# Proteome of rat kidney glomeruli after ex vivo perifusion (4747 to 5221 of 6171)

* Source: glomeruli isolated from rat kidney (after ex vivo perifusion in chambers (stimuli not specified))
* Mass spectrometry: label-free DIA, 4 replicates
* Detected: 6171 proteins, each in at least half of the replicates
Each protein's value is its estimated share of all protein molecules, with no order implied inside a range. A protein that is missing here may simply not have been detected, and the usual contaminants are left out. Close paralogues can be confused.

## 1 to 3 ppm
symbol	protein
Aaas	Aladin WD repeat nucleoporin
Aamp	Angio-associated, migratory cell protein
Abhd17b	Alpha/beta hydrolase domain-containing protein 17B
Ablim3	Actin binding LIM protein family, member 3
Abt1	Activator of basal transcription 1
Acat2	Acetyl-CoA acetyltransferase, cytosolic
Acot11	Acyl-CoA thioesterase 11
Adamts13	ADAM metallopeptidase with thrombospondin type 1 motif, 13
Adgrg1	Adhesion G-protein coupled receptor G1
Adnp	Activity-dependent neuroprotector homeobox protein
Afap1	Actin filament-associated protein 1
Afm	Afamin
Ahctf1	AT hook containing transcription factor 1
Amotl2	Angiomotin-like protein 2
Ampd3	AMP deaminase 3
Anapc1	Anaphase promoting complex subunit 1
Ankrd28	Ankyrin repeat domain 28
Anks1a	Ankyrin repeat and sterile alpha motif domain containing 1A
Antxr1	Anthrax toxin receptor 1
Ap1s3	AP complex subunit sigma
Ap3m2	AP-3 complex subunit mu-2
Apcs	Serum amyloid P-component
Arap1	ArfGAP with RhoGAP domain, ankyrin repeat and PH domain 1
Arhgap10	Rho GTPase activating protein 10
Arhgap12	Rho GTPase activating protein 12
Arhgap5	Rho GTPase activating protein 5
Arhgef10	Rho guanine nucleotide exchange factor 10
Arid1b	AT-rich interaction domain 1B
Asap1	Arf-GAP with SH3 domain, ANK repeat and PH domain-containing protein 1
Aspg	60 kDa lysophospholipase
Atg9a	Autophagy-related protein 9A
Atp11b	Phospholipid-transporting ATPase
Atp23	Mitochondrial inner membrane protease ATP23
Atp6v0d2	V-type proton ATPase subunit d 2
Atrn	Attractin
Azgp1	Zinc-alpha-2-glycoprotein
B4gat1	Beta-1,4-glucuronyltransferase 1
Bcar3	Breast cancer anti-estrogen resistance protein 3 homolog
Bccip	BRCA2 and CDKN1A interacting protein
Bcl2l12	Bcl2 like 12
Bcl2l13	Bcl2-like 13
Bcl9l	BCL9 like
Bcr	Breakpoint cluster region protein
Bfar	Bifunctional apoptosis regulator
Birc6	Baculoviral IAP repeat-containing 6
Bsdc1	BSD domain containing 1
Bud13	BUD13 homolog
Bysl	Bystin
C5h1orf50	Similar to chromosome 1 open reading frame 50
C8a	Complement C8 alpha chain
Ca8	Carbonic anhydrase-related protein
Camk1	Calcium/calmodulin-dependent protein kinase type 1
Card6	Caspase recruitment domain family, member 6
Carmil1	Capping protein regulator and myosin 1 linker 1
Casp1	Caspase-1
Ccdc88a	Coiled coil domain containing 88A
Ccdc9	InaF-motif containing 1
Ccdc9b	Coiled-coil domain containing 9B
Cd14	Monocyte differentiation antigen CD14
Cd38	ADP-ribosyl cyclase/cyclic ADP-ribose hydrolase 1
Cdk2	Cyclin-dependent kinase 2
Cdk5	Cyclin-dependent kinase 5
Cdk5rap2	CDK5 regulatory subunit-associated protein 2
Celf2	CUGBP Elav-like family member 2
Cenpc	Centromere protein C
Cep68	Centrosomal protein 68
Ces1c	Carboxylesterase 1C
Cfap36	Cilia- and flagella-associated protein 36
Chd3	DNA helicase
Chkb	Choline/ethanolamine kinase
Chm	Rab proteins geranylgeranyltransferase component A 1
Chuk	Inhibitor of nuclear factor kappa-B kinase subunit alpha
Ciapin1	Anamorsin
Clcn7	H(+)/Cl(-) exchange transporter 7
Clns1a	Methylosome subunit pICln
Clptm1l	Lipid scramblase CLPTM1L
Cmc2	COX assembly mitochondrial protein
Cndp1	Beta-Ala-His dipeptidase
Cnot6l	poly(A)-specific ribonuclease
Cnot9	CCR4-NOT transcription complex subunit 9
Cog2	Conserved oligomeric Golgi complex subunit 2
Col14a1	Collagen type XIV alpha 1 chain
Col6a6	Collagen type VI alpha 6 chain
Colgalt2	Collagen beta(1-O)galactosyltransferase 2
Cpamd8	C3 and PZP-like, alpha-2-macroglobulin domain containing 8
Cpm	Carboxypeptidase M
Crot	Peroxisomal carnitine O-octanoyltransferase
Crtc2	CREB-regulated transcription coactivator 2
Cstf2t	Cleavage stimulation factor subunit 2, tau variant
Ctnnal1	Catenin alpha-like 1
Cwc22	Pre-mRNA-splicing factor CWC22 homolog
Cyth2	Cytohesin-2
Dcp1a	5'-(N(7)-methylguanosine 5'-triphospho)-[mRNA] hydrolase
Dda1	DET1- and DDB1-associated protein 1
Ddx39a	ATP-dependent RNA helicase DDX39A
Ddx56	RNA helicase
Dgka	Diacylglycerol kinase alpha
Dhx35	RNA helicase
Dhx36	ATP-dependent DNA/RNA helicase DHX36
Dhx58	RNA helicase
Dmxl1	Dmx-like 1
Dnajb14	DnaJ homolog subfamily B member 14
Dnajc15	DnaJ heat shock protein family (Hsp40) member C15
Dnajc16	DnaJ homolog subfamily C member 16
Dnajc6	DnaJ heat shock protein family (Hsp40) member C6
Dnase1l1	Deoxyribonuclease-1-like 1
Dnm3	Dynamin-3
Dock11	Dedicator of cytokinesis 11
Edem3	alpha-1,2-Mannosidase
Eed	Embryonic ectoderm development
Egln1	Egl nine homolog 1
Elmo3	Engulfment and cell motility protein 3
Enah	ENAH, actin regulator
ENSRNOG00000062438	Importin 11
ENSRNOG00000066862	C3H1-type domain-containing protein
Ep300	histone acetyltransferase
Epha2	receptor protein-tyrosine kinase
Eral1	GTPase Era, mitochondrial
Exosc1	Exosome component 1
Exosc5	Exosome component 5
Exosc7	Ribosomal RNA-processing protein 42
Exosc9	Exosome complex component RRP45
Ext2	Exostosin glycosyltransferase 2
Fam114a2	Family with sequence similarity 114, member A2
Fam117b	Family with sequence similarity 117, member B
Fam120b	Family with sequence similarity 120B
Fam120c	Family with sequence similarity 120C
Fam98a	Protein FAM98A
Fas	Tumor necrosis factor receptor superfamily member 6
Fbln2	Fibulin 2
Fgd4	FYVE, RhoGEF and PH domain-containing protein 4
Fhip1b	FHF complex subunit HOOK-interacting protein 1B
Fkbp10	peptidylprolyl isomerase
Fli1	Fli-1 proto-oncogene, ETS transcription factor
Galnt3	Polypeptide N-acetylgalactosaminyltransferase
Ggps1	Geranylgeranyl pyrophosphate synthase
Gimd1	GTPase IMAP family member GIMD1
Glrx2	Glutaredoxin-2, mitochondrial
GLTP	Glycolipid transfer protein
Gnb4	Guanine nucleotide-binding protein subunit beta-4
Golm2	Protein GOLM2
Gpat4	1-acylglycerol-3-phosphate O-acyltransferase 6 (Lysophosphatidic acid acyltransferase, zeta)
Grk2	Beta-adrenergic receptor kinase 1
Grn	Progranulin
Gsdme	Gasdermin E
Gucy1a2	Guanylate cyclase soluble subunit alpha-2
Heatr5b	HEAT repeat containing 5B
Hmg20a	High mobility group protein 20A
Hoxd8	Homeobox protein Hox-D8
Htt	Huntingtin
Idua	Alpha-L-iduronidase
Ifnar2	Interferon alpha and beta receptor subunit 2
Il1rap	Interleukin-1 receptor accessory protein
Inpp4a	Inositol polyphosphate-4-phosphatase type I A
Ints12	Integrator complex subunit 12
Ints4	Integrator complex subunit 4
Iqsec2	IQ motif and Sec7 domain ArfGEF 2
Irak1	non-specific serine/threonine protein kinase
Irf3	Interferon regulatory factor 3
Itgal	Integrin subunit alpha L
Itih2	Inter-alpha-trypsin inhibitor heavy chain 2
Kbtbd11	Kelch repeat and BTB domain containing 11
Keap1	Kelch-like ECH-associated protein 1
Kif1c	Kinesin-like protein KIF1C
Kif21a	Kinesin family member 21A
Kifap3	Kinesin-associated protein 3
Klc3	Kinesin light chain 3
Klhdc4	Kelch domain containing 4
Klhl13	Kelch-like family member 13
Kpna6	Importin subunit alpha
Lipc	Hepatic triacylglycerol lipase
Lmbrd2	LMBR1 domain containing 2
Loxl3	Lysyl oxidase homolog
Loxl4	protein-lysine 6-oxidase
Lpcat2	Lysophosphatidylcholine acyltransferase 2
Lrrc40	Leucine rich repeat containing 40
Lrrc8b	Leucine rich repeat containing 8 VRAC subunit B
Lrwd1	Leucine-rich repeat and WD repeat-containing protein 1
Luc7l	LUC7-like
Maged1	Melanoma-associated antigen D1
Map2	Microtubule-associated protein 2
Map3k2	Mitogen activated protein kinase kinase kinase 2
Map3k3	Map3k3 protein
Mb21d2	Mab-21 domain containing 2
Med24	Mediator of RNA polymerase II transcription subunit 24
Mettl15	Methyltransferase like 15
Mettl3	mRNA m(6)A methyltransferase
Mfsd4b2l2	Similar to Na+ dependent glucose transporter 1
Mgat3	Beta-1,4-mannosyl-glycoprotein 4-beta-N-acetylglucosaminyltransferase
Mindy2	Ubiquitin carboxyl-terminal hydrolase
Mkln1	Muskelin
Mms19	MMS19 nucleotide excision repair protein
Mrc1	Mannose receptor, C type 1
Mroh1	Maestro heat-like repeat family member 1
Mrrf	Ribosome-recycling factor, mitochondrial
Mterf2	Transcription termination factor 2, mitochondrial
Mto1	Protein MTO1 homolog, mitochondrial
Mtr	Methionine synthase
Mtrf1l	Peptide chain release factor 1-like, mitochondrial
Muc1	Mucin-1
Mycbp2	RCR-type E3 ubiquitin transferase
Myo19	Myosin XIX
Myo9a	Unconventional myosin-IXa
Nadsyn1	Glutamine-dependent NAD(+) synthetase
Naglu	N-acetyl-alpha-glucosaminidase
Nav2	Neuron navigator 2
Ncoa7	Nuclear receptor coactivator 7
Ndst1	Bifunctional heparan sulfate N-deacetylase/N-sulfotransferase 1
Ndufaf6	NADH dehydrogenase (ubiquinone) complex I, assembly factor 6
Necap1	Adaptin ear-binding coat-associated protein 1
Nelfcd	Negative elongation factor complex member C/D
Neo1	Neogenin
Nf2	Merlin
Nfxl1	Nuclear transcription factor, X-box binding-like 1
Nhsl2	NHS-like 2
Nhsl3	Similar to mKIAA1522 protein
Nkiras2	NF-kappa-B inhibitor-interacting Ras-like protein 2
Nt5dc1	5'-nucleotidase domain containing 1
Nudcd3	NudC domain containing 3
Nudt12	NAD-capped RNA hydrolase NUDT12
Nudt16	U8 snoRNA-decapping enzyme
Nup50	Nuclear pore complex protein Nup50
Oga	Protein O-GlcNAcase
Ogfrl1	Opioid growth factor receptor-like protein 1
Ophn1	Oligophrenin-1
Optn	Optineurin
Osgepl1	tRNA N6-adenosine threonylcarbamoyltransferase, mitochondrial
Palmd	Palmdelphin
Pam	Peptidylglycine alpha-amidating monooxygenase
Papola	Poly(A) polymerase
Parg	Poly(ADP-ribose) glycohydrolase
Pbrm1	Polybromo 1
Pcbp3	Poly(rC) binding protein 3
Pcolce	Procollagen C-endopeptidase enhancer 1
Pdcd11	Programmed cell death 11
Pde3a	cGMP-inhibited 3',5'-cyclic phosphodiesterase 3A
Phkb	Phosphorylase b kinase regulatory subunit
Phrf1	PHD and RING finger domain-containing protein 1
Pi4kb	Phosphatidylinositol 4-kinase beta
Pigk	GPI-anchor transamidase
Pik3c2a	Phosphatidylinositol-4-phosphate 3-kinase, catalytic subunit type 2 alpha
Pik3r1	Phosphatidylinositol 3-kinase regulatory subunit alpha
Plekha1	Pleckstrin homology domain containing A1
Plekha3	Pleckstrin homology domain containing A3
Plekhg3	Pleckstrin homology and RhoGEF domain containing G3
Plxna2	Plexin A2
Pnpla7	Patatin-like phospholipase domain-containing protein 7
Pole3	DNA polymerase epsilon subunit 3
Polr1c	DNA-directed RNA polymerases I and III subunit RPAC1
Pomgnt1	Protein O-linked-mannose beta-1,2-N-acetylglucosaminyltransferase 1
Pomgnt2	Protein O-linked-mannose beta-1,4-N-acetylglucosaminyltransferase 2
Pomt2	Dolichyl-phosphate-mannose--protein mannosyltransferase
Pon1	Serum paraoxonase/arylesterase 1
Ppl	Periplakin
Ppp1r16b	Protein phosphatase 1, regulatory subunit 16B
Ppp4c	Serine/threonine-protein phosphatase 4 catalytic subunit
Ppp4r1	Serine/threonine-protein phosphatase 4 regulatory subunit 1
Prg4	Proteoglycan 4
Prkce	Protein kinase C epsilon type
Prkg1	cGMP-dependent protein kinase
Psmd10	26S proteasome non-ATPase regulatory subunit 10
Ptpn14	Tyrosine-protein phosphatase non-receptor type
Ptprc	Receptor-type tyrosine-protein phosphatase C
Ptprf	Receptor-type tyrosine-protein phosphatase F
Pum2	Pumilio RNA-binding family member 2
Pygm	Glycogen phosphorylase, muscle form
Q5XII8	Protein C1orf43 homolog
Qpctl	glutaminyl-peptide cyclotransferase
Qrich1	Glutamine-rich 1
Rab4a	Ras-related protein Rab-4A
Raf1	RAF proto-oncogene serine/threonine-protein kinase
Ralgapa1	Ral GTPase-activating protein subunit alpha-1
Ralgapa2	Ral GTPase-activating protein subunit alpha-2
Ranbp9	Ran-binding protein 9
Rapgef2	Rap guanine nucleotide exchange factor 2
Rbm26	RNA binding motif protein 26
Rbm42	RNA-binding protein 42
Rbms1	RNA-binding motif, single-stranded-interacting protein 1
Retreg2	Reticulophagy regulator 2
Rfc2	Replication factor C subunit 2
Rft1	Protein RFT1 homolog
Rictor	RPTOR independent companion of MTOR, complex 2
Rmnd5a	RING-type E3 ubiquitin transferase
Rnf14	RBR-type E3 ubiquitin transferase
Rnf213	Ring finger protein 213
Rnf31	RBR-type E3 ubiquitin transferase
Ror2	Receptor tyrosine kinase-like orphan receptor 2
Rps6ka4	Ribosomal protein S6 kinase
Rps6ka5	Ribosomal protein S6 kinase
Rptor	Regulatory associated protein of MTOR, complex 1
Rrm1	Ribonucleoside-diphosphate reductase
Rrp12	Ribosomal RNA processing 12
Rsf1	Remodeling and spacing factor 1
Rtf1	Rtf1, Paf1/RNA polymerase II complex component, homolog (S. cerevisiae)
Rufy2	RUN and FYVE domain containing 2
Rwdd4	RWD domain-containing protein 4
Rxra	Retinoic acid receptor RXR-alpha
S100g	Protein S100-G
S1pr1	Sphingosine 1-phosphate receptor 1
Samd9l	Sterile alpha motif domain containing 9-like
Sap130	Sin3A associated protein 130
Scaf11	SR-related CTD-associated factor 11
Scaf4	SR-related and CTD-associated factor 4
Scrn1	Secernin-1
Scyl1	N-terminal kinase-like protein
Sec14l1	SEC14-like lipid binding 1
Selenon	Selenoprotein N
Sepsecs	O-phosphoseryl-tRNA(Sec) selenium transferase
Serinc1	Serine incorporator 1
Sestd1	SEC14 and spectrin domain containing 1
Setd1a	SET domain containing 1A, histone lysine methyltransferase
Sh3glb2	Endophilin-B2
Sh3yl1	SH3 domain-containing YSC84-like protein 1
Slc12a9	Solute carrier family 12 member 9
Slc17a5	Sialin
Slc25a28	Solute carrier family 25 member 28
Slc25a32	Solute carrier family 25 member 32
Slc25a44	Solute carrier family 25, member 44
Slc35e1	Solute carrier family 35 member E1
Slc38a7	Sodium-coupled neutral amino acid transporter 7
Slc44a3	Choline transporter-like protein 3
Slc9a3	Sodium/hydrogen exchanger 3
Slco1a3	Solute carrier organic anion transporter family member 1A3
Smap1	Small ArfGAP 1
Smarcad1	SWI/SNF-related matrix-associated actin-dependent regulator of chromatin subfamily A containing DEAD/H box 1
Soat1	Sterol O-acyltransferase 1
Specc1	Sperm antigen with calponin homology and coiled-coil domains 1
Spon1	Spondin-1
Spry4	Sprouty RTK signaling antagonist 4
Sqstm1	Sequestosome-1
Srpk1	non-specific serine/threonine protein kinase
Ssu72	RNA polymerase II subunit A C-terminal domain phosphatase SSU72
Stk11ip	Serine/threonine-protein kinase 11-interacting protein
Strip1	Striatin-interacting protein 1
Strn4	Striatin 4
Stx17	Syntaxin-17
Suco	SUN domain-containing ossification factor
Sulf2	Extracellular sulfatase
Svil	Supervillin
Syde1	Rho GTPase-activating protein SYDE1
Syvn1	RING-type E3 ubiquitin transferase
Taok1	Serine/threonine-protein kinase TAO1
Taok2	Serine/threonine-protein kinase TAO2
Tbc1d1	TBC1 domain family member 1
Tbc1d15	TBC1 domain family, member 15
Tbc1d2	TBC1 domain family member 2A
Tbc1d5	TBC1 domain family, member 5
Tbcc	Tubulin folding cofactor C
Tbck	TBC1 domain containing kinase
Tdrd3	Tudor domain-containing protein 3
Tep1	Telomerase protein component 1
Terf2ip	Telomeric repeat-binding factor 2-interacting protein 1
Tex10	Testis expressed 10
Tex2	Testis expressed 2
Tgfbr1	TGF-beta receptor type-1
Thoc3	THO complex 3
Thsd1	Thrombospondin type 1 domain containing 1
Thtpa	Thiamine-triphosphatase
Tmem177	Transmembrane protein 177
Tmem72	Transmembrane protein 72
Tmem87b	Transmembrane protein 87B
Tmem9b	TMEM9 domain family, member B
Tmf1	TATA element modulatory factor 1
Tnpo2	Transportin 2
Tom1l1	TOM1-like protein 1
Tomm20	Mitochondrial import receptor subunit TOM20 homolog
Tomm40l	Mitochondrial import receptor subunit TOM40B
Tor3a	Torsin-3A
Tp53bp1	Tumor protein p53 binding protein 1
Tp53bp2	Tumor protein p53 binding protein, 2
Tprkb	EKC/KEOPS complex subunit Tprkb
Trappc10	Trafficking protein particle complex subunit 10
Trim5	Tripartite motif-containing protein 5
Trpv2	Transient receptor potential cation channel subfamily V member 2
Tsc22d2	TSC22 domain family, member 2
Tsc22d4	TSC22 domain family protein 4
Tspan31	Tetraspanin-31
Tstd3	Thiosulfate sulfurtransferase like domain containing 3
Ttc39b	Tetratricopeptide repeat protein 39B
Ttc7a	Tetratricopeptide repeat domain 7A
Tubgcp2	Gamma-tubulin complex component
Txndc15	Thioredoxin domain-containing protein 15
Ube3c	HECT-type E3 ubiquitin transferase
Ube4b	Ubiquitin conjugation factor E4
Ubiad1	UbiA prenyltransferase domain-containing protein 1
Ubr2	E3 ubiquitin-protein ligase
Unc5b	Netrin receptor UNC5B
Unk	Unk zinc finger
Upf2	UPF2, regulator of nonsense mediated mRNA decay
Usp4	Ubiquitin carboxyl-terminal hydrolase 4
Usp46	Ubiquitin carboxyl-terminal hydrolase 46
Ust	Uronyl-2-sulfotransferase
Utp6	UTP6 small subunit processome component
Uxs1	UDP-glucuronic acid decarboxylase 1
Vmac	Vimentin-type intermediate filament-associated coiled-coil protein
Vps8	VPS8 subunit of CORVET complex
Vrk1	non-specific serine/threonine protein kinase
Vwde	von Willebrand factor D and EGF domains
Wac	WW domain-containing adaptor with coiled-coil
Wdr33	WD repeat domain 33
Wdr36	WD repeat domain 36
Wdr45b	WD repeat domain phosphoinositide-interacting protein 3
Wipi1	WD repeat domain, phosphoinositide interacting 1
Xpo4	Exportin-4
Xpot	Exportin-T
Xrcc4	X-ray repair complementing defective repair in Chinese hamster cells 4
Yipf1	Protein YIPF1
Ylpm1	YLP motif-containing protein 1
Ythdf1	YTH domain-containing family protein
Zc3h15	Zinc finger CCCH domain-containing protein 15
Zc3h4	Zinc finger CCCH-type containing 4
Zcchc8	Zinc finger CCHC domain-containing protein 8
Zfp771	Zinc finger protein 771
Zfp91	Zinc finger protein 91
Zfyve16	Zinc finger FYVE-type containing 16
Zfyve27	Protrudin
Zmynd11	Zinc finger, MYND-type containing 11
Znf384	Zinc finger protein 384
Znrd2	Zinc ribbon domain containing 2

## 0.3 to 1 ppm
gene name	description
Aasdhppt	L-aminoadipate-semialdehyde dehydrogenase-phosphopantetheinyl transferase
Abcc10	ATP binding cassette subfamily C member 10
Abhd14a	Protein ABHD14A
Abr	Active breakpoint cluster region-related protein
Agap1	ArfGAP with GTPase domain, ankyrin repeat and PH domain 1
Ascc3	Activating signal cointegrator 1 complex subunit 3
Atp10d	Phospholipid-transporting ATPase
Brd9	Bromodomain-containing protein 9
C8b	Complement component C8 beta chain
Calhm2	Calcium homeostasis modulator protein 2
Cdk5rap1	Mitochondrial tRNA methylthiotransferase CDK5RAP1
Cmtr1	Cap-specific mRNA (nucleoside-2'-O-)-methyltransferase 1
Cops7b	COP9 signalosome subunit 7B
Cpsf2	Cleavage and polyadenylation specificity factor subunit 2
Dnajc1	DnaJ heat shock protein family (Hsp40) member C1
Dnajc25	DnaJ homolog subfamily C member 25
Edc3	Enhancer of mRNA-decapping protein 3
Eif2b5	Translation initiation factor eIF2B subunit epsilon
Exoc3l4	Exocyst complex component 3-like 4
Fbxo38	F-box protein 38
Gnl3	Guanine nucleotide-binding protein-like 3
Hook1	Hook microtubule-tethering protein 1
Hspa2	Heat shock-related 70 kDa protein 2
Ift74	Intraflagellar transport 74
Map3k7	Mitogen-activated protein kinase kinase kinase 7
Map4k5	Mitogen-activated protein kinase kinase kinase kinase
Mcl1	Induced myeloid leukemia cell differentiation protein Mcl-1 homolog
Micall1	MICAL-like protein 1
Nxn	Nucleoredoxin
Pank1	Pantothenate kinase 1
Patl1	Protein PAT1 homolog 1
Pcm1	Pericentriolar material 1
Pcnt	Pericentrin
Pex13	Peroxisomal membrane protein PEX13
Pex3	Peroxisomal biogenesis factor 3
Pitpnm2	Phosphatidylinositol transfer protein, membrane-associated 2
Ppp1r14b	Protein phosphatase 1 regulatory subunit 14B
Psen2	Presenilin-2
Rapgef1	Rap guanine nucleotide exchange factor 1
Rbm6	RNA binding motif protein 6
Reps2	RALBP1 associated Eps domain containing 2
Rhbdd2	Rhomboid domain containing 2
Rnf123	E3 ubiquitin-protein ligase RNF123
Ror1	Receptor tyrosine kinase-like orphan receptor 1
Serpinb6b	Serine (or cysteine) peptidase inhibitor, clade B, member 6b
Sh2d3c	SH2 domain containing 3C
Sidt2	SID1 transmembrane family member 2
Sik3	non-specific serine/threonine protein kinase
Slc6a13	Sodium- and chloride-dependent GABA transporter 2
Sorcs2	Sortilin-related VPS10 domain containing receptor 2
Spata6	Spermatogenesis-associated protein 6
Susd3	Sushi domain containing 3
Tbc1d17	TBC1 domain family, member 17
Tbl3	Transducin beta-like protein 3
Trim32	RING-type E3 ubiquitin transferase
Trio	Triple functional domain protein